EGM_06624, Rab-GAP TBC domain-containing protein in Macaca fascicularis

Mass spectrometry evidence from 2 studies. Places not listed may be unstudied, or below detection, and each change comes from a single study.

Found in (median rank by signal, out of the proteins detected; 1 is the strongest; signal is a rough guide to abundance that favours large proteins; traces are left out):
  spinal cord — #2000 of 5200 (1 study)
  liver — #1900 of 4300 (1 study)
  cerebral cortex — #2400 of 5300 (1 study)